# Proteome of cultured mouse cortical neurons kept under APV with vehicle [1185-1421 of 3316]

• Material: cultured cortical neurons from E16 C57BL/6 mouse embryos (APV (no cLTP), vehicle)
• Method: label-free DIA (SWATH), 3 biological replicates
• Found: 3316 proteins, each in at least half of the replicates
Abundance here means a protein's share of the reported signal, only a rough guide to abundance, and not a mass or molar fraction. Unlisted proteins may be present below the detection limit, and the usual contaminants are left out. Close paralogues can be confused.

| Rank | Gene | Amount (%) | Detected in |
| --- | --- | --- | --- |
| 1185 | Ube3a | 0.015 | 3/3 |
| 1186 | Acsbg1 | 0.015 | 3/3 |
| 1187 | Nlgn3 | 0.015 | 3/3 |
| 1188 | Msmo1 | 0.015 | 3/3 |
| 1189 | Abi2 | 0.015 | 3/3 |
| 1190 | Eif3b | 0.015 | 3/3 |
| 1191 | Epm2aip1 | 0.015 | 3/3 |
| 1192 | Acot3 | 0.015 | 3/3 |
| 1193 | Sdha | 0.015 | 3/3 |
| 1194 | Bax | 0.015 | 3/3 |
| 1195 | Arpc1a | 0.015 | 3/3 |
| 1196 | Dync1li2 | 0.015 | 3/3 |
| 1197 | Aldh18a1 | 0.015 | 3/3 |
| 1198 | Pip4k2b | 0.015 | 3/3 |
| 1199 | Mat2b | 0.015 | 3/3 |
| 1200 | Huwe1 | 0.015 | 3/3 |
| 1201 | Ubr4 | 0.015 | 3/3 |
| 1202 | Ptprs | 0.015 | 3/3 |
| 1203 | Ap3s1 | 0.015 | 3/3 |
| 1204 | Macf1 | 0.015 | 3/3 |
| 1205 | Copg2/Copg1 | 0.015 | 3/3 |
| 1206 | Spcs2 | 0.015 | 3/3 |
| 1207 | Pdk1 | 0.015 | 3/3 |
| 1208 | Tpp1 | 0.015 | 3/3 |
| 1209 | Ndufb9 | 0.015 | 3/3 |
| 1210 | Psmd4 | 0.015 | 3/3 |
| 1211 | Adh5 | 0.015 | 3/3 |
| 1212 | Lrrc47 | 0.015 | 3/3 |
| 1213 | Smap2 | 0.015 | 3/3 |
| 1214 | Phyhipl | 0.015 | 3/3 |
| 1215 | Coro1b | 0.015 | 3/3 |
| 1216 | Naca | 0.015 | 3/3 |
| 1217 | Eif1/Eif1b | 0.015 | 3/3 |
| 1218 | Ctnnd1 | 0.015 | 3/3 |
| 1219 | Ube2k | 0.015 | 3/3 |
| 1220 | Set | 0.015 | 3/3 |
| 1221 | Prmt1 | 0.015 | 3/3 |
| 1222 | Nras | 0.015 | 3/3 |
| 1223 | Atl2 | 0.015 | 3/3 |
| 1224 | Acsl4 | 0.015 | 3/3 |
| 1225 | Pcmt1 | 0.015 | 3/3 |
| 1226 | Crot | 0.015 | 3/3 |
| 1227 | Timm13 | 0.015 | 3/3 |
| 1228 | Cops5 | 0.015 | 3/3 |
| 1229 | Aldh1b1 | 0.015 | 3/3 |
| 1230 | Tmed9 | 0.015 | 3/3 |
| 1231 | Eci1 | 0.015 | 3/3 |
| 1232 | Elp3 | 0.015 | 3/3 |
| 1233 | Kpna3 | 0.015 | 3/3 |
| 1234 | Ehd1 | 0.015 | 3/3 |
| 1235 | Rpn2 | 0.015 | 3/3 |
| 1236 | Srgap2 | 0.015 | 3/3 |
| 1237 | Cryz | 0.015 | 3/3 |
| 1238 | Rnmt | 0.015 | 3/3 |
| 1239 | Rcn2 | 0.015 | 3/3 |
| 1240 | Sarnp | 0.015 | 3/3 |
| 1241 | Dnajc11 | 0.015 | 3/3 |
| 1242 | Ndufa2 | 0.015 | 3/3 |
| 1243 | Lap3 | 0.015 | 3/3 |
| 1244 | Adprh | 0.015 | 3/3 |
| 1245 | Stoml2 | 0.015 | 3/3 |
| 1246 | Atp5me | 0.015 | 3/3 |
| 1247 | Btf3l4 | 0.015 | 3/3 |
| 1248 | Nucb1 | 0.015 | 3/3 |
| 1249 | Nfasc | 0.015 | 3/3 |
| 1250 | Rbmxl1 | 0.015 | 3/3 |
| 1251 | Dhx15 | 0.015 | 3/3 |
| 1252 | Ptbp1 | 0.015 | 3/3 |
| 1253 | Mtcl3 | 0.015 | 3/3 |
| 1254 | Nt5c | 0.015 | 3/3 |
| 1255 | Dctn3 | 0.015 | 3/3 |
| 1256 | Gclm | 0.015 | 3/3 |
| 1257 | Ap1g1 | 0.015 | 3/3 |
| 1258 | Ralgapa1 | 0.015 | 3/3 |
| 1259 | Prune1 | 0.015 | 3/3 |
| 1260 | Lamtor5 | 0.015 | 3/3 |
| 1261 | Capn2 | 0.014 | 3/3 |
| 1262 | Rph3a | 0.014 | 3/3 |
| 1263 | Gspt1 | 0.014 | 3/3 |
| 1264 | Hdlbp | 0.014 | 3/3 |
| 1265 | Psmd5 | 0.014 | 3/3 |
| 1266 | Ppp2r5e | 0.014 | 3/3 |
| 1267 | Upf1 | 0.014 | 3/3 |
| 1268 | Fbxo41 | 0.014 | 3/3 |
| 1269 | Nova2/Nova1 | 0.014 | 3/3 |
| 1270 | Vps26b | 0.014 | 3/3 |
| 1271 | Nfu1 | 0.014 | 3/3 |
| 1272 | Atp5mk | 0.014 | 3/3 |
| 1273 | Hip1 | 0.014 | 3/3 |
| 1274 | Mapk8ip3 | 0.014 | 3/3 |
| 1275 | RO60 | 0.014 | 3/3 |
| 1276 | Etf1 | 0.014 | 3/3 |
| 1277 | Tpd52 | 0.014 | 3/3 |
| 1278 | Timm50 | 0.014 | 3/3 |
| 1279 | Dnaja2 | 0.014 | 3/3 |
| 1280 | Afg3l2 | 0.014 | 3/3 |
| 1281 | Cops4 | 0.014 | 3/3 |
| 1282 | Gcn1 | 0.014 | 3/3 |
| 1283 | Psmd6 | 0.014 | 3/3 |
| 1284 | Txnrd1 | 0.014 | 3/3 |
| 1285 | Smpd1 | 0.014 | 3/3 |
| 1286 | C1qbp | 0.014 | 3/3 |
| 1287 | Arhgef7 | 0.014 | 3/3 |
| 1288 | Lypla2 | 0.014 | 3/3 |
| 1289 | Lcmt1 | 0.014 | 3/3 |
| 1290 | Ptprf | 0.014 | 3/3 |
| 1291 | Cmas | 0.014 | 3/3 |
| 1292 | Abce1 | 0.014 | 3/3 |
| 1293 | G3bp2 | 0.014 | 3/3 |
| 1294 | Pcca | 0.014 | 3/3 |
| 1295 | Gad2 | 0.014 | 3/3 |
| 1296 | Hspa1a | 0.014 | 3/3 |
| 1297 | Klc2 | 0.014 | 3/3 |
| 1298 | Flnb | 0.014 | 3/3 |
| 1299 | Nudt21 | 0.014 | 3/3 |
| 1300 | Gatd1 | 0.014 | 3/3 |
| 1301 | Itpa | 0.014 | 3/3 |
| 1302 | Plpp3 | 0.014 | 3/3 |
| 1303 | Mtdh | 0.014 | 3/3 |
| 1304 | Ero1a | 0.014 | 3/3 |
| 1305 | Kalrn/Trio | 0.014 | 3/3 |
| 1306 | Mpc2 | 0.014 | 3/3 |
| 1307 | Grcc10 | 0.014 | 3/3 |
| 1308 | Gucy1b1 | 0.014 | 3/3 |
| 1309 | Ecpas | 0.014 | 3/3 |
| 1310 | Prkce | 0.014 | 3/3 |
| 1311 | Plec | 0.014 | 3/3 |
| 1312 | Srcin1 | 0.014 | 3/3 |
| 1313 | Hsd17b4 | 0.014 | 3/3 |
| 1314 | Acaa2 | 0.014 | 3/3 |
| 1315 | Myo16 | 0.014 | 3/3 |
| 1316 | Nav1 | 0.014 | 3/3 |
| 1317 | Tm9sf2 | 0.014 | 3/3 |
| 1318 | Nmt1 | 0.014 | 3/3 |
| 1319 | Eif3d | 0.014 | 3/3 |
| 1320 | Gng7 | 0.014 | 3/3 |
| 1321 | Cyp46a1 | 0.014 | 3/3 |
| 1322 | Slc8a1 | 0.014 | 3/3 |
| 1323 | Ndufa12 | 0.014 | 3/3 |
| 1324 | Caprin1 | 0.014 | 3/3 |
| 1325 | Abi1 | 0.014 | 3/3 |
| 1326 | Ppp2r2a | 0.014 | 3/3 |
| 1327 | Madd | 0.014 | 3/3 |
| 1328 | Pick1 | 0.014 | 3/3 |
| 1329 | Ppp1cb | 0.014 | 3/3 |
| 1330 | Gba1 | 0.014 | 3/3 |
| 1331 | Sfxn5 | 0.014 | 3/3 |
| 1332 | Xpo1 | 0.014 | 3/3 |
| 1333 | Grb2 | 0.014 | 3/3 |
| 1334 | Plcg1 | 0.014 | 3/3 |
| 1335 | Psip1 | 0.014 | 3/3 |
| 1336 | Ctnna1 | 0.014 | 3/3 |
| 1337 | Mpi | 0.014 | 3/3 |
| 1338 | Arcn1 | 0.013 | 3/3 |
| 1339 | Camkk2 | 0.013 | 3/3 |
| 1340 | Cars1 | 0.013 | 3/3 |
| 1341 | Nedd8 | 0.013 | 3/3 |
| 1342 | Acsl3 | 0.013 | 3/3 |
| 1343 | Abr | 0.013 | 3/3 |
| 1344 | Enoph1 | 0.013 | 3/3 |
| 1345 | Sh3bgrl3 | 0.013 | 3/3 |
| 1346 | Ndufb7 | 0.013 | 3/3 |
| 1347 | Sh3gl1 | 0.013 | 3/3 |
| 1348 | Cyb5r1 | 0.013 | 3/3 |
| 1349 | Dhcr24 | 0.013 | 3/3 |
| 1350 | Wdr37 | 0.013 | 3/3 |
| 1351 | Auh | 0.013 | 3/3 |
| 1352 | Magoh/Magohb | 0.013 | 3/3 |
| 1353 | Acp2 | 0.013 | 3/3 |
| 1354 | Ndrg1 | 0.013 | 3/3 |
| 1355 | Sv2b | 0.013 | 3/3 |
| 1356 | Hdgfl3 | 0.013 | 3/3 |
| 1357 | Sec11a | 0.013 | 3/3 |
| 1358 | Ampd2 | 0.013 | 3/3 |
| 1359 | Cpne1 | 0.013 | 3/3 |
| 1360 | Coasy | 0.013 | 3/3 |
| 1361 | Rras2 | 0.013 | 3/3 |
| 1362 | Stmn2 | 0.013 | 3/3 |
| 1363 | Snrpb | 0.013 | 3/3 |
| 1364 | Cpne4 | 0.013 | 3/3 |
| 1365 | Tfg | 0.013 | 3/3 |
| 1366 | Fads2 | 0.013 | 3/3 |
| 1367 | Atp6ap1 | 0.013 | 3/3 |
| 1368 | Msn | 0.013 | 3/3 |
| 1369 | Impdh2 | 0.013 | 3/3 |
| 1370 | Shank1 | 0.013 | 3/3 |
| 1371 | Sf3a2 | 0.013 | 2/3 |
| 1372 | Shank2 | 0.013 | 3/3 |
| 1373 | Nagk | 0.013 | 3/3 |
| 1374 | Pcyox1 | 0.013 | 3/3 |
| 1375 | Sri | 0.013 | 3/3 |
| 1376 | Myh14 | 0.013 | 3/3 |
| 1377 | Arfgap1 | 0.013 | 3/3 |
| 1378 | Tnr | 0.013 | 3/3 |
| 1379 | Lin7c | 0.013 | 3/3 |
| 1380 | Sccpdh | 0.013 | 3/3 |
| 1381 | Txn2 | 0.013 | 3/3 |
| 1382 | Kars1 | 0.013 | 3/3 |
| 1383 | Sbf1 | 0.013 | 3/3 |
| 1384 | Ogt | 0.013 | 3/3 |
| 1385 | Nedd4 | 0.013 | 3/3 |
| 1386 | Map2k4 | 0.013 | 3/3 |
| 1387 | Nampt | 0.013 | 3/3 |
| 1388 | Hsbp1 | 0.013 | 3/3 |
| 1389 | Rap1a | 0.013 | 3/3 |
| 1390 | Phf24 | 0.013 | 3/3 |
| 1391 | Inpp1 | 0.013 | 3/3 |
| 1392 | Dctn4 | 0.013 | 3/3 |
| 1393 | Vps51 | 0.013 | 3/3 |
| 1394 | Nudc | 0.013 | 3/3 |
| 1395 | Ddah2 | 0.013 | 3/3 |
| 1396 | Ap1m1 | 0.013 | 3/3 |
| 1397 | Ttc1 | 0.013 | 3/3 |
| 1398 | Ehd4/Ehd3 | 0.013 | 3/3 |
| 1399 | Plbd2 | 0.013 | 3/3 |
| 1400 | Ddb1 | 0.013 | 3/3 |
| 1401 | Ccdc6 | 0.013 | 3/3 |
| 1402 | Spr | 0.013 | 3/3 |
| 1403 | Lxn | 0.013 | 3/3 |
| 1404 | Pccb | 0.013 | 3/3 |
| 1405 | Uggt1 | 0.013 | 3/3 |
| 1406 | Ubfd1 | 0.013 | 3/3 |
| 1407 | Ddx3x | 0.013 | 3/3 |
| 1408 | Map1s | 0.013 | 3/3 |
| 1409 | Marcks | 0.013 | 3/3 |
| 1410 | Epdr1 | 0.013 | 3/3 |
| 1411 | Glrx5 | 0.013 | 3/3 |
| 1412 | Nmt2 | 0.013 | 3/3 |
| 1413 | Ncan | 0.013 | 3/3 |
| 1414 | Hnrnpa0 | 0.013 | 3/3 |
| 1415 | Aimp2 | 0.013 | 3/3 |
| 1416 | Bzw1 | 0.013 | 3/3 |
| 1417 | Copb1 | 0.013 | 3/3 |
| 1418 | Mvk | 0.013 | 3/3 |
| 1419 | Ilf3 | 0.013 | 3/3 |
| 1420 | Cyb5a | 0.013 | 3/3 |
| 1421 | App | 0.013 | 3/3 |